== Acyl-coenzyme A thioesterase 13 (ACOT13) in Macaca mulatta ==

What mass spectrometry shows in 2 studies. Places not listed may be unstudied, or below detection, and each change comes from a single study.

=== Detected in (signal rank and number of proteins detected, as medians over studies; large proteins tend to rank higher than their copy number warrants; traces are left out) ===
heart | no. 130 of 3300 (1 study)
liver | no. 340 of 4900 (1 study)
kidney | no. 400 of 5900 (1 study)
hypothalamus | no. 750 of 6100 (1 study)
frontal pole | no. 800 of 6000 (1 study)
hippocampus | no. 830 of 5800 (1 study)
superior temporal gyrus | no. 870 of 6000 (1 study)
pituitary gland | no. 960 of 7200 (1 study)
supramarginal gyrus | no. 970 of 6200 (1 study)
skeletal muscle | no. 560 of 2000 (1 study)
fallopian tube | no. 1000 of 6400 (1 study)
thymus | no. 1100 of 6800 (1 study)
ovary | no. 1200 of 4400 (1 study)
thyroid gland | no. 1300 of 5000 (1 study)
ileocecum | no. 1400 of 5300 (1 study)
uterus | no. 1500 of 4800 (1 study)
adrenal gland | no. 1800 of 7100 (1 study)
cecum | no. 1800 of 6500 (1 study)
pancreas | no. 1700 of 5300 (1 study)
entorhinal cortex | no. 870 of 1300 (1 study)
carotid artery | no. 1700 of 4500 (1 study)
stomach | no. 2100 of 6600 (1 study)
duodenum | no. 2000 of 5900 (1 study)
skin of back | no. 2300 of 5300 (1 study)
femoral vein | no. 2100 of 3300 (1 study)